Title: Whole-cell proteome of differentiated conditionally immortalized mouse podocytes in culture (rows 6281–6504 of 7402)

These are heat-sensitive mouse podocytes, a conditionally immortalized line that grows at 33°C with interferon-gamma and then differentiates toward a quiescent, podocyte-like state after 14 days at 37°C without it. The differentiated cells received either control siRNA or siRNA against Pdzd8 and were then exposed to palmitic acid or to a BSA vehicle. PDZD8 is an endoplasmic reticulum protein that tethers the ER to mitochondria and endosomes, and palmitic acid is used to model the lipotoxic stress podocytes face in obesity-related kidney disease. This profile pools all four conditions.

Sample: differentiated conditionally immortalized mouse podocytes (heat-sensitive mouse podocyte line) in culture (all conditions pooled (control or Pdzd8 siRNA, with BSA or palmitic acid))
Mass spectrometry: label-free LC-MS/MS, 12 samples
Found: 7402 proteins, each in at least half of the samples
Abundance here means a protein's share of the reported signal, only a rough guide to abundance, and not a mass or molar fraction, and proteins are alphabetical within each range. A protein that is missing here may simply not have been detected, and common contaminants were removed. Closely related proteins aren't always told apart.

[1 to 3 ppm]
9930111J21Rik1 RIKEN cDNA 9930111J21 gene 1
Abhd5 1-acylglycerol-3-phosphate O-acyltransferase ABHD5
Abi3bp ABI family member 3 binding protein
Acap3 Arf-GAP with coiled-coil, ANK repeat and PH domain-containing protein
Actr6 Actin-related protein 6
Aen Apoptosis-enhancing nuclease
Alg14 UDP-N-acetylglucosamine transferase subunit ALG14
Alg6 Dolichyl pyrophosphate Man9GlcNAc2 alpha-1,3-glucosyltransferase
Ap1s2 AP-1 complex subunit sigma-2
Arhgap28 Rho GTPase-activating protein 28
Asrgl1 Isoaspartyl peptidase/L-asparaginase
Atf7ip Activating transcription factor 7-interacting protein 1
Atg14 Beclin 1-associated autophagy-related key regulator
Atp23 Mitochondrial inner membrane protease ATP23 homolog
Atp8b2 Phospholipid-transporting ATPase ID
Bcl2l11 Bcl-2-like protein 11
Bcl9 B-cell CLL/lymphoma 9 protein
Bicra BRD4-interacting chromatin-remodeling complex-associated protein
Bmi1 Polycomb complex protein BMI-1
C1galt1c1 C1GALT1-specific chaperone 1
Cadm4 Cell adhesion molecule 4
Camkk2 Calcium/calmodulin-dependent protein kinase kinase 2
Cavin3 Caveolae-associated protein 3
Ccdc86 Coiled-coil domain-containing protein 86
Ccpg1 Cell cycle progression protein 1
Cdkn2aipnl CDKN2AIP N-terminal-like protein
Cep44 Centrosomal protein of 44 kDa
Cgrrf1 Cell growth regulator with RING finger domain protein 1
Chek2 Serine/threonine-protein kinase Chk2
Clcf1 Cardiotrophin-like cytokine factor 1
Clcn6 H(+)/Cl(-) exchange transporter 6
Cln8 Protein CLN8
Cnst Consortin
Cntn1 Contactin-1
Coq5 2-methoxy-6-polyprenyl-1,4-benzoquinol methylase, mitochondrial
Cox18 Cytochrome c oxidase assembly protein COX18, mitochondrial
Cpeb1 Cytoplasmic polyadenylation element-binding protein 1
Cryl1 Lambda-crystallin homolog
Cyb5d2 Neuferricin
Cyp4f13 Cytochrome P450 CYP4F13
Cyp4v2 Cytochrome P450 4V2
Ddx31 ATP-dependent DNA helicase DDX31
Ddx54 ATP-dependent RNA helicase DDX54
Deptor DEP domain-containing mTOR-interacting protein
Dgkz Diacylglycerol kinase zeta
Dhx37 DEAH (Asp-Glu-Ala-His) box polypeptide 37
Dnase1l1 Deoxyribonuclease-1-like 1
Dnttip1 Deoxynucleotidyltransferase terminal-interacting protein 1
Dync2i2 Cytoplasmic dynein 2 intermediate chain 2
Dzip1l Cilium assembly protein DZIP1L
Edem1 ER degradation-enhancing alpha-mannosidase-like protein 1
Efcab14 EF-hand calcium-binding domain-containing protein 14
Elf1 ETS-related transcription factor Elf-1
Emsy BRCA2-interacting transcriptional repressor EMSY
Epc1 Enhancer of polycomb homolog 1
Fat4 Protocadherin Fat 4
Fgfr1 Fibroblast growth factor receptor 1
Fkrp Ribitol 5-phosphate transferase FKRP
Foxj2 Forkhead box protein J2
Foxp4 Forkhead box protein P4
Foxred1 FAD-dependent oxidoreductase domain-containing protein 1
Gfra1 GDNF family receptor alpha-1
Ggnbp2 Gametogenetin-binding protein 2
Ggt7 Glutathione hydrolase 7
Gpatch1 G patch domain-containing protein 1
Gpc2 Glypican-2
Gpd1 Glycerol-3-phosphate dehydrogenase [NAD(+)], cytoplasmic
Greb1l GREB1-like protein
Grpel2 GrpE protein homolog 2, mitochondrial
Gskip GSK3B-interacting protein
Haghl Hydroxyacylglutathione hydrolase-like protein
Hal Histidine ammonia-lyase
Hdac8 Histone deacetylase 8
Helq Helicase POLQ-like
Helz2 3'-5' exoribonuclease HELZ2
Hmgxb4 HMG box domain containing 4
Hoxb9 Homeobox protein Hox-B9
Hpd 4-hydroxyphenylpyruvate dioxygenase
Ifit1 Antiviral innate immune response effector IFIT1
Il13ra1 Interleukin-13 receptor subunit alpha-1
Ing3 Inhibitor of growth protein 3
Inpp5e Phosphatidylinositol polyphosphate 5-phosphatase type IV
Irf9 Interferon regulatory factor 9
Jmjd1c Probable JmjC domain-containing histone demethylation protein 2C
Kat2a Histone acetyltransferase KAT2A
Kbtbd11 Kelch repeat and BTB domain-containing protein 11
Kdm2b Lysine-specific demethylase 2B
Khdrbs3 KH domain-containing, RNA-binding, signal transduction-associated protein 3
Kiaa0232 Uncharacterized protein KIAA0232
Kiaa2013 Uncharacterized protein KIAA2013
Klhl20 Kelch-like protein 20
Kmt2d Histone-lysine N-methyltransferase 2D
Lcmt2 tRNA wybutosine-synthesizing protein 4
Lix1l LIX1-like protein
Lrp10 Low-density lipoprotein receptor-related protein 10
Macir Macrophage immunometabolism regulator
Mark4 MAP/microtubule affinity-regulating kinase 4
Mast2 Microtubule-associated serine/threonine-protein kinase 2
Mast3 Microtubule-associated serine/threonine-protein kinase 3
Mcts2 Malignant T-cell-amplified sequence 2
Mdm2 E3 ubiquitin-protein ligase Mdm2
Med13 Mediator of RNA polymerase II transcription subunit 13
Mfsd5 Molybdate-anion transporter
Mga MAX gene-associated protein
Mlx Max-like protein X
Mpg DNA-3-methyladenine glycosylase
Mpnd MPN domain-containing protein
Mrps12 Small ribosomal subunit protein uS12m
Mrps18b Small ribosomal subunit protein mS40
Mrps24 Small ribosomal subunit protein uS3m
Mrps5 Small ribosomal subunit protein uS5m
Msl1 Male-specific lethal 1 homolog
Mtfmt Methionyl-tRNA formyltransferase, mitochondrial
Mto1 5-taurinomethyluridine-[tRNA] synthase subunit MTO1, mitochondrial
N4bp2 NEDD4 binding protein 2
N4bp2l1 NEDD4-binding protein 2-like 1
Nckap5l Nck-associated protein 5-like
Ndrg4 Protein NDRG4
Nifk MKI67 FHA domain-interacting nucleolar phosphoprotein
Npr2 Atrial natriuretic peptide receptor 2
Nr1h2 Oxysterols receptor LXR-beta
Nr2f2 COUP transcription factor 2
Oaf Out at first protein homolog
Pard3b Partitioning defective 3 homolog B
Pcdhb22 Protocadherin beta 22
Pcdhgb2 Protocadherin gamma B2
Pdcd7 Programmed cell death protein 7
Pdp2 [Pyruvate dehydrogenase [acetyl-transferring]]-phosphatase 2, mitochondrial
Pex12 Peroxisome assembly protein 12
Pfdn5 Prefoldin subunit 5
Phf8 Histone lysine demethylase PHF8
Phka2 Phosphorylase b kinase regulatory subunit alpha, liver isoform
Phlda1 Pleckstrin homology-like domain family A member 1
Pidd1 p53-induced death domain-containing protein 1
Pierce1 Piercer of microtubule wall 1 protein
Pknox1 Homeobox protein PKNOX1
Pms2 Mismatch repair endonuclease PMS2
Pmvk Phosphomevalonate kinase
Pop4 Ribonuclease P protein subunit p29
Ppan Suppressor of SWI4 1 homolog
Ppp1r13b Apoptosis-stimulating of p53 protein 1
Ppp2cb Serine/threonine-protein phosphatase 2A catalytic subunit beta isoform
Prr5l Proline-rich protein 5-like
Prss29 Serine protease 29
Ptdss1 Phosphatidylserine synthase 1
Ptpn3 Tyrosine-protein phosphatase non-receptor type 3
Q8R092 Protein C1orf43 homolog
Q8VE95 UPF0598 protein C8orf82 homolog
Rad17 Cell cycle checkpoint protein RAD17
Rasl11a Ras-like protein family member 11A
Rbfa Putative ribosome-binding factor A, mitochondrial
Rbl2 Retinoblastoma-like protein 2
Rbm12b2 RNA-binding protein 12B-B
Rcc1l RCC1-like G exchanging factor-like protein
Rest RE1-silencing transcription factor
Rnf138 E3 ubiquitin-protein ligase RNF138
Rpp38 Ribonuclease P protein subunit p38
Rsbn1l Round spermatid basic protein 1-like
Rwdd2b RWD domain-containing protein 2B
Rybp RING1 and YY1-binding protein
S100a13 Protein S100-A13
Sbno2 Protein strawberry notch homolog 2
Sdhaf2 Succinate dehydrogenase assembly factor 2, mitochondrial
Selenoh Selenoprotein H
Sema3b Semaphorin-3B
Senp2 Sentrin-specific protease 2
Sgpp1 Sphingosine-1-phosphate phosphatase 1
Slc30a6 Zinc transporter 6
Slc6a9 Sodium- and chloride-dependent glycine transporter 1
Slirp SRA stem-loop-interacting RNA-binding protein, mitochondrial
Snrk SNF-related serine/threonine-protein kinase
Snrpb2 U2 small nuclear ribonucleoprotein B''
Spns2 Sphingosine-1-phosphate transporter SPNS2
Spock2 Testican-2
Spred1 Sprouty-related, EVH1 domain-containing protein 1
Srxn1 Sulfiredoxin-1
Ss18l1 Calcium-responsive transactivator
Stom Stomatin
Stx17 Syntaxin-17
Supt7l STAGA complex 65 subunit gamma
Svop Synaptic vesicle 2-related protein
Syde2 Synapse defective 1, Rho GTPase, homolog 2 (C. elegans)
Syvn1 E3 ubiquitin-protein ligase synoviolin
Tada2b Transcriptional adaptor 2B
Taf11 Transcription initiation factor TFIID subunit 11
Tbc1d7 TBC1 domain family member 7
Tctn2 Tectonic-2
Tent4b Terminal nucleotidyltransferase 4B
Tesk1 Dual specificity testis-specific protein kinase 1
Tha1 L-threonine aldolase
Ticam1 TIR domain-containing adapter molecule 1
Tmbim1 Protein lifeguard 3
Tmeff1 Tomoregulin-1
Tmem260 Protein O-mannosyl-transferase TMEM260
Tnfrsf22 Tumor necrosis factor receptor superfamily member 22
Tob1 Protein Tob1
Txndc11 Thioredoxin domain-containing protein 11
Ugcg Ceramide glucosyltransferase
Ugt1a7 UDP-glucuronosyltransferase 1A7
Uqcc2 Ubiquinol-cytochrome c reductase complex assembly factor 2
Usf2 Upstream stimulatory factor 2
Usp45 Ubiquitin carboxyl-terminal hydrolase 45
Vps37c Vacuolar protein sorting-associated protein 37C
Wdcp WD repeat and coiled-coil-containing protein
Whr1 Winged helix repair factor 1
Wrap53 Telomerase Cajal body protein 1
Zbed3 Zinc finger BED domain-containing protein 3
Zbtb2 Zinc finger and BTB domain containing 2
Zc3hav1l Zinc finger CCCH-type antiviral protein 1-like
Zdhhc21 Palmitoyltransferase ZDHHC21
Zdhhc6 Palmitoyltransferase ZDHHC6
Zfp444 Zinc finger protein 444
Zfp597 Zinc finger protein 597
Zfpm1 Zinc finger protein ZFPM1
Znf24 Zinc finger protein 24
Znf263 Zinc finger protein 263
Znf281 Zinc finger protein 281
Znf536 Zinc finger protein 536
Znf609 Zinc finger protein 609
Znf654 Zinc finger protein 654
Znf668 Zinc finger protein 668
Znf703 Zinc finger protein 703
Znf771 Zinc finger protein 771
Znf865 Zinc finger protein 865